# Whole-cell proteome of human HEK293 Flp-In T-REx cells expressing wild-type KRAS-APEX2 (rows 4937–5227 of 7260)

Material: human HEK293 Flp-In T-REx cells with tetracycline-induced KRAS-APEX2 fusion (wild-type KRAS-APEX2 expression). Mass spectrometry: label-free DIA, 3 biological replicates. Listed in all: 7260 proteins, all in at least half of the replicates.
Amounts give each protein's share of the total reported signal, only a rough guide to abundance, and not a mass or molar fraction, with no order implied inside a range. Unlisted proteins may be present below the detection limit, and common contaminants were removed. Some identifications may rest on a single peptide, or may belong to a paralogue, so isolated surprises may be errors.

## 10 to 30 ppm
gene,accession,description
ACAP2,Q15057,"Arf-GAP with coiled-coil, ANK repeat and PH domain-containing protein 2"
ACBD5,Q5T8D3,Acyl-CoA-binding domain-containing protein 5
ACSS2,Q9NR19,"Acetyl-coenzyme A synthetase, cytoplasmic"
ACTR6,Q9GZN1,Actin-related protein 6
ADGRE5,P48960,Adhesion G protein-coupled receptor E5
AFF4,Q9UHB7,AF4/FMR2 family member 4
AGFG2,O95081,Arf-GAP domain and FG repeat-containing protein 2
AIRIM,Q9NX04,AFG2-interacting ribosome maturation factor
AKT1,P31749,RAC-alpha serine/threonine-protein kinase
ALG10/ALG10B,Q5BKT4,"Dol-P-Glc:Glc(2)Man(9)GlcNAc(2)-PP-Dol alpha-1,2-glucosyltransferase"
ALG2,Q9H553,"Alpha-1,3/1,6-mannosyltransferase ALG2"
ALG3,Q92685,"Dol-P-Man:Man(5)GlcNAc(2)-PP-Dol alpha-1,3-mannosyltransferase"
ALKBH4,Q9NXW9,Alpha-ketoglutarate-dependent dioxygenase alkB homolog 4
ALKBH6,Q3KRA9,Probable RNA/DNA demethylase ALKBH6
AMBRA1,Q9C0C7,Activating molecule in BECN1-regulated autophagy protein 1
AMDHD2,Q9Y303,N-acetylglucosamine-6-phosphate deacetylase
ANAPC16,Q96DE5,Anaphase-promoting complex subunit 16
ANK2,Q01484,Ankyrin-2
APC,P25054,Adenomatous polyposis coli protein
APOL2,Q9BQE5,Apolipoprotein L2
APPL2,Q8NEU8,DCC-interacting protein 13-beta
ARFGEF2,Q9Y6D5,Brefeldin A-inhibited guanine nucleotide-exchange protein 2
ARHGAP12,Q8IWW6,Rho GTPase-activating protein 12
ARHGEF18,Q6ZSZ5,Rho guanine nucleotide exchange factor 18
ARID4B,Q4LE39,AT-rich interactive domain-containing protein 4B
ASMTL,O95671,Probable bifunctional dTTP/UTP pyrophosphatase/methyltransferase protein
ATF1,P18846,Cyclic AMP-dependent transcription factor ATF-1
ATG12,O94817,Ubiquitin-like protein ATG12
ATG16L1,Q676U5,Autophagy-related protein 16-1
ATM,Q13315,Serine-protein kinase ATM
ATP7A,Q04656,Copper-transporting ATPase 1
BAK1,Q16611,Bcl-2 homologous antagonist/killer
BCL2L13,Q9BXK5,Bcl-2-like protein 13
BET1,O15155,BET1 homolog
BRAF,P15056,Serine/threonine-protein kinase B-raf
BRD1,O95696,Bromodomain-containing protein 1
BRPF1,P55201,Peregrin
BUD13,Q9BRD0,BUD13 homolog
C1orf226,A1L170,Uncharacterized protein C1orf226
CABIN1,Q9Y6J0,Calcineurin-binding protein cabin-1
CACNA2D1,P54289,Voltage-dependent calcium channel subunit alpha-2/delta-1
CAMK2G,Q13555,Calcium/calmodulin-dependent protein kinase type II subunit gamma
CAMSAP1,Q5T5Y3,Calmodulin-regulated spectrin-associated protein 1
CAPN7,Q9Y6W3,Calpain-7
CBX4,O00257,E3 SUMO-protein ligase CBX4
CCDC167,Q9P0B6,Coiled-coil domain-containing protein 167
CCDC85C,A6NKD9,Coiled-coil domain-containing protein 85C
CCNY,Q8ND76,Cyclin-Y
CD58,P19256,Lymphocyte function-associated antigen 3
CDC25C,P30307,M-phase inducer phosphatase 3
CDCA3,Q99618,Cell division cycle-associated protein 3
CDCA5,Q96FF9,Sororin
CEMIP2,Q9UHN6,Cell surface hyaluronidase CEMIP2
CENPB,P07199,Major centromere autoantigen B
CENPM,Q9NSP4,Centromere protein M
CEP131,Q9UPN4,Centrosomal protein of 131 kDa
CFAP36,Q96G28,Cilia- and flagella-associated protein 36
CHD3/CHD5,Q12873,Chromodomain-helicase-DNA-binding protein 3
CIT,O14578,Citron Rho-interacting kinase
CMC1,Q7Z7K0,COX assembly mitochondrial protein homolog
CNOT7,Q9UIV1,CCR4-NOT transcription complex subunit 7
COCH,O43405,Cochlin
COG2,Q14746,Conserved oligomeric Golgi complex subunit 2
COL4A2,P08572,Collagen alpha-2(IV) chain
COX20,Q5RI15,"Cytochrome c oxidase assembly protein COX20, mitochondrial"
CYB5R4,Q7L1T6,Cytochrome b5 reductase 4
DENND6A,Q8IWF6,Protein DENND6A
DHX35,Q9H5Z1,Probable ATP-dependent RNA helicase DHX35
DNAJB4,Q9UDY4,DnaJ homolog subfamily B member 4
DOCK4,Q8N1I0,Dedicator of cytokinesis protein 4
DPP8,Q6V1X1,Dipeptidyl peptidase 8
DPY19L3,Q6ZPD9,Protein C-mannosyl-transferase DPY19L3
EAF1,Q96JC9,ELL-associated factor 1
EBF4/EBF3/EBF2,Q9BQW3,Transcription factor COE4
ENDOD1,O94919,Endonuclease domain-containing 1 protein
ENDOG,Q14249,"Endonuclease G, mitochondrial"
ENPEP,Q07075,Glutamyl aminopeptidase
EPHX2,P34913,Bifunctional epoxide hydrolase 2
ESCO2,Q56NI9,N-acetyltransferase ESCO2
EXOG,Q9Y2C4,"Nuclease EXOG, mitochondrial"
EXTL2,Q9UBQ6,Exostosin-like 2
FAM83D,Q9H4H8,Protein FAM83D
FBXL15,Q9H469,F-box/LRR-repeat protein 15
FBXL18,Q96ME1,F-box/LRR-repeat protein 18
FBXL20,Q96IG2,F-box/LRR-repeat protein 20
FBXO9,Q9UK97,F-box only protein 9
FIGNL1,Q6PIW4,Fidgetin-like protein 1
FNBP1L,Q5T0N5,Formin-binding protein 1-like
GABPB1,Q06547,GA-binding protein subunit beta-1
GDAP1,Q8TB36,Ganglioside-induced differentiation-associated protein 1
GFM2,Q969S9,"Ribosome-releasing factor 2, mitochondrial"
GIT2,Q14161,ARF GTPase-activating protein GIT2
GMEB2,Q9UKD1,Glucocorticoid modulatory element-binding protein 2
GPC3,P51654,Glypican-3
GPN1,Q9HCN4,GPN-loop GTPase 1
GPRIN3,Q6ZVF9,G protein-regulated inducer of neurite outgrowth 3
GRIP1,Q9Y3R0,Glutamate receptor-interacting protein 1
GTF2H4,Q92759,General transcription factor IIH subunit 4
GTPBP10,A4D1E9,GTP-binding protein 10
GTPBP2,Q9BX10,GTP-binding protein 2
GUF1,Q8N442,"Translation factor GUF1, mitochondrial"
HAUS7,Q99871,HAUS augmin-like complex subunit 7
HDHD3,Q9BSH5,Haloacid dehalogenase-like hydrolase domain-containing protein 3
HERC1,Q15751,Probable E3 ubiquitin-protein ligase HERC1
HERC4,Q5GLZ8,Probable E3 ubiquitin-protein ligase HERC4
HOMER1,Q86YM7,Homer protein homolog 1
HSD17B11,Q8NBQ5,Estradiol 17-beta-dehydrogenase 11
HSPG2,P98160,Basement membrane-specific heparan sulfate proteoglycan core protein
ICOSLG,O75144,ICOS ligand
IER3IP1,Q9Y5U9,Immediate early response 3-interacting protein 1
IFRD2,Q12894,Interferon-related developmental regulator 2
IFT81,Q8WYA0,Intraflagellar transport protein 81 homolog
IGSF8,Q969P0,Immunoglobulin superfamily member 8
ING4,Q9UNL4,Inhibitor of growth protein 4
INPPL1,O15357,"Phosphatidylinositol 3,4,5-trisphosphate 5-phosphatase 2"
INTS10,Q9NVR2,Integrator complex subunit 10
INTS4,Q96HW7,Integrator complex subunit 4
INTS9,Q9NV88,Integrator complex subunit 9
IPO13,O94829,Importin-13
ITGAV,P06756,Integrin alpha-V
JADE1/JADE3,Q6IE81,Protein Jade-1
KANK1,Q14678,KN motif and ankyrin repeat domain-containing protein 1
KAT6A,Q92794,Histone acetyltransferase KAT6A
KDM4A,O75164,Lysine-specific demethylase 4A
KDM8,Q8N371,Bifunctional peptidase and arginyl-hydroxylase JMJD5
KLHL9/KLHL13,Q9P2J3,Kelch-like protein 9
LGALS1,P09382,Galectin-1
LIMD1,Q9UGP4,LIM domain-containing protein 1
LIN7A,O14910,Protein lin-7 homolog A
LONRF2,Q1L5Z9,LON peptidase N-terminal domain and RING finger protein 2
LRCH1,Q9Y2L9,Leucine-rich repeat and calponin homology domain-containing protein 1
LRRFIP2,Q9Y608,Leucine-rich repeat flightless-interacting protein 2
MALSU1,Q96EH3,Mitochondrial assembly of ribosomal large subunit protein 1
MAP4K5,Q9Y4K4,Mitogen-activated protein kinase kinase kinase kinase 5
MAPK6,Q16659,Mitogen-activated protein kinase 6
MAPKAPK3,Q16644,MAP kinase-activated protein kinase 3
MARCHF5,Q9NX47,E3 ubiquitin-protein ligase MARCHF5
MFF,Q9GZY8,Mitochondrial fission factor
MIA2/CTAGE1,Q96PC5,Melanoma inhibitory activity protein 2
MIB1,Q86YT6,E3 ubiquitin-protein ligase MIB1
MICAL3,Q7RTP6,[F-actin]-monooxygenase MICAL3
MIF4GD,A9UHW6,MIF4G domain-containing protein
MKLN1,Q9UL63,Muskelin
MLLT11,Q13015,Protein AF1q
MLST8,Q9BVC4,Target of rapamycin complex subunit LST8
MOB3A,Q96BX8,MOB kinase activator 3A
MPP7,Q5T2T1,MAGUK p55 subfamily member 7
MRPL33,O75394,Large ribosomal subunit protein bL33m
MSL1,Q68DK7,Male-specific lethal 1 homolog
MT-CYB,P00156,Cytochrome b
MTF2,Q9Y483,Metal-response element-binding transcription factor 2
MTG1,Q9BT17,Mitochondrial ribosome-associated GTPase 1
MTMR2,Q13614,"Phosphatidylinositol-3,5-bisphosphate 3-phosphatase MTMR2"
MTO1,Q9Y2Z2,"5-taurinomethyluridine-[tRNA] synthase subunit MTO1, mitochondrial"
MYCBP2,O75592,E3 ubiquitin-protein ligase MYCBP2
MYO5B,Q9ULV0,Unconventional myosin-Vb
N4BP1,O75113,NEDD4-binding protein 1
NAB2,Q15742,NGFI-A-binding protein 2
NAF1,Q96HR8,H/ACA ribonucleoprotein complex non-core subunit NAF1
NAGLU,P54802,Alpha-N-acetylglucosaminidase
NARS2,Q96I59,Asparaginyl-tRNA synthetase
NAT1,P18440,Arylamine N-acetyltransferase 1
NAV1,Q8NEY1,Neuron navigator 1
NAXD,Q8IW45,ATP-dependent (S)-NAD(P)H-hydrate dehydratase
NCOA3,Q9Y6Q9,Nuclear receptor coactivator 3
NEU1,Q99519,Sialidase-1
NFAT5,O94916,Nuclear factor of activated T-cells 5
NFKB2,Q00653,Nuclear factor NF-kappa-B p100 subunit
NHEJ1,Q9H9Q4,Non-homologous end-joining factor 1
NHERF2,Q15599,Na(+)/H(+) exchange regulatory cofactor NHE-RF2
NHSL1,Q5SYE7,NHS-like protein 1
NSD3,Q9BZ95,Histone-lysine N-methyltransferase NSD3
ODR4,Q5SWX8,Protein odr-4 homolog
OTUD5,Q96G74,OTU domain-containing protein 5
OXR1,Q8N573,Oxidation resistance protein 1
PACS1,Q6VY07,Phosphofurin acidic cluster sorting protein 1
PALS1,Q8N3R9,Protein PALS1
PCF11,O94913,Pre-mRNA cleavage complex 2 protein Pcf11
PCTP,Q9UKL6,Phosphatidylcholine transfer protein
PDPR,Q8NCN5,"Pyruvate dehydrogenase phosphatase regulatory subunit, mitochondrial"
PEX6,Q13608,Peroxisomal ATPase PEX6
PHRF1,Q9P1Y6,PHD and RING finger domain-containing protein 1
PIGW,Q7Z7B1,Glucosaminyl-phosphatidylinositol-acyltransferase PIGW
PIK3R1,P27986,Phosphatidylinositol 3-kinase regulatory subunit alpha
PIK3R2,O00459,Phosphatidylinositol 3-kinase regulatory subunit beta
PIP4P1,Q86T03,"Type 1 phosphatidylinositol 4,5-bisphosphate 4-phosphatase"
PLCG2,P16885,"1-phosphatidylinositol 4,5-bisphosphate phosphodiesterase gamma-2"
PLPP3,O14495,Phospholipid phosphatase 3
POLR2J/POLR2J2/POLR2J3,P52435,DNA-directed RNA polymerase II subunit RPB11-a
PPFIA1,Q13136,Liprin-alpha-1
PPP1R13L,Q8WUF5,RelA-associated inhibitor
PRMT6,Q96LA8,Protein arginine N-methyltransferase 6
PRMT7,Q9NVM4,Protein arginine N-methyltransferase 7
PRNP,P04156,Major prion protein
PTPMT1,Q8WUK0,Phosphatidylglycerophosphatase and protein-tyrosine phosphatase 1
PTPRG,P23470,Receptor-type tyrosine-protein phosphatase gamma
PTS,Q03393,6-pyruvoyl tetrahydrobiopterin synthase
RAB29,O14966,Ras-related protein Rab-7L1
RAB8B,Q92930,Ras-related protein Rab-8B
RAF1,P04049,RAF proto-oncogene serine/threonine-protein kinase
RANBP10,Q6VN20,Ran-binding protein 10
RASA1,P20936,Ras GTPase-activating protein 1
RBIS,Q8N0T1,Ribosomal biogenesis factor
RC3H1/RC3H2,Q5TC82,Roquin-1
RCC1L,Q96I51,RCC1-like G exchanging factor-like protein
RCE1,Q9Y256,CAAX prenyl protease 2
REEP2,Q9BRK0,Receptor expression-enhancing protein 2
REL,Q04864,Proto-oncogene c-Rel
REPIN1,Q9BWE0,DNA-binding protein REPIN1
RNF138,Q8WVD3,E3 ubiquitin-protein ligase RNF138
RNF167,Q9H6Y7,E3 ubiquitin-protein ligase RNF167
RSRC1,Q96IZ7,Serine/Arginine-related protein 53
RTN4IP1,Q8WWV3,"NAD(P)H oxidoreductase RTN4IP1, mitochondrial"
SAP30L,Q9HAJ7,Histone deacetylase complex subunit SAP30L
SDF2,Q99470,Stromal cell-derived factor 2
SELENOH,Q8IZQ5,Selenoprotein H
SH3BGRL2,Q9UJC5,SH3 domain-binding glutamic acid-rich-like protein 2
SIPA1L3,O60292,Signal-induced proliferation-associated 1-like protein 3
SIVA1,O15304,Apoptosis regulatory protein Siva
SKA3,Q8IX90,Spindle and kinetochore-associated protein 3
SKI,P12755,Ski oncogene
SLC11A2,P49281,Natural resistance-associated macrophage protein 2
SLC25A14,O95258,Brain mitochondrial carrier protein 1
SLC30A9,Q6PML9,"Proton-coupled zinc antiporter SLC30A9, mitochondrial"
SLC35F6,Q8N357,Solute carrier family 35 member F6
SLC4A7,Q9Y6M7,Sodium bicarbonate cotransporter 3
SLC5A3,P53794,Sodium/myo-inositol cotransporter
SMIM26,A0A096LP01,Small integral membrane protein 26
SNTB1,Q13884,Beta-1-syntrophin
SOS1,Q07889,Son of sevenless homolog 1
SPAG5,Q96R06,Sperm-associated antigen 5
SPIRE1,Q08AE8,Protein spire homolog 1
STK3,Q13188,Serine/threonine-protein kinase 3
STXBP4,Q6ZWJ1,Syntaxin-binding protein 4
STXBP6,Q8NFX7,Syntaxin-binding protein 6
SUFU,Q9UMX1,Suppressor of fused homolog
SYNGR3,O43761,Synaptogyrin-3
TAF12,Q16514,Transcription initiation factor TFIID subunit 12
TAF5,Q15542,Transcription initiation factor TFIID subunit 5
TAF6L,Q9Y6J9,TAF6-like RNA polymerase II p300/CBP-associated factor-associated factor 65 kDa subunit 6L
TAPT1,Q6NXT6,Transmembrane anterior posterior transformation protein 1 homolog
TAX1BP3,O14907,Tax1-binding protein 3
TBC1D17,Q9HA65,TBC1 domain family member 17
TCEAL1,Q15170,Transcription elongation factor A protein-like 1
TCEAL5/TCEAL3,Q5H9L2,Transcription elongation factor A protein-like 5
TCP11L1,Q9NUJ3,T-complex protein 11-like protein 1
TDP1,Q9NUW8,Tyrosyl-DNA phosphodiesterase 1
THAP11,Q96EK4,THAP domain-containing protein 11
THNSL1,Q8IYQ7,Threonine synthase-like 1
TLK2,Q86UE8,Serine/threonine-protein kinase tousled-like 2
TM9SF1,O15321,Transmembrane 9 superfamily member 1
TMED8,Q6PL24,Protein TMED8
TMEM209,Q96SK2,Transmembrane protein 209
TMEM254,Q8TBM7,Transmembrane protein 254
TMEM87A,Q8NBN3,Transmembrane protein 87A
TRADD,Q15628,Tumor necrosis factor receptor type 1-associated DEATH domain protein
TRAPPC2/TRAPPC2B,P0DI81,Trafficking protein particle complex subunit 2
TRIM32,Q13049,E3 ubiquitin-protein ligase TRIM32
TRIP11,Q15643,Thyroid receptor-interacting protein 11
TSC2,P49815,Tuberin
TSEN2,Q8NCE0,tRNA-splicing endonuclease subunit Sen2
TSEN34,Q9BSV6,tRNA-splicing endonuclease subunit Sen34
TTC13,Q8NBP0,Tetratricopeptide repeat protein 13
TTF1,Q15361,Transcription termination factor 1
TTYH3,Q9C0H2,Protein tweety homolog 3
UBE2J1,Q9Y385,Ubiquitin-conjugating enzyme E2 J1
UBE3D,Q7Z6J8,E3 ubiquitin-protein ligase E3D
UNC13B,O14795,Protein unc-13 homolog B
UNK,Q9C0B0,RING finger protein unkempt homolog
USP19,O94966,Ubiquitin carboxyl-terminal hydrolase 19
USP28,Q96RU2,Ubiquitin carboxyl-terminal hydrolase 28
USP3,Q9Y6I4,Ubiquitin carboxyl-terminal hydrolase 3
USP30,Q70CQ3,Ubiquitin carboxyl-terminal hydrolase 30
VCPIP1,Q96JH7,Deubiquitinating protein VCPIP1
VTI1A,Q96AJ9,Vesicle transport through interaction with t-SNAREs homolog 1A
WASHC4,Q2M389,WASH complex subunit 4
WBP4,O75554,WW domain-binding protein 4
WDR45,Q9Y484,WD repeat domain phosphoinositide-interacting protein 4
WDR7,Q9Y4E6,WD repeat-containing protein 7
WDR91,A4D1P6,WD repeat-containing protein 91
WRAP53,Q9BUR4,Telomerase Cajal body protein 1
YIPF5,Q969M3,Protein YIPF5
ZBTB21,Q9ULJ3,Zinc finger and BTB domain-containing protein 21
ZCCHC9,Q8N567,Zinc finger CCHC domain-containing protein 9
ZFP30,Q9Y2G7,Zinc finger protein 30 homolog
ZFP91,Q96JP5,E3 ubiquitin-protein ligase ZFP91
ZNF195/ZNF445/ZNF141/…,O14628,Zinc finger protein 195
ZNF318,Q5VUA4,Zinc finger protein 318
ZNF592,Q92610,Zinc finger protein 592
ZNF768,Q9H5H4,Zinc finger protein 768
ZYG11B,Q9C0D3,Protein zyg-11 homolog B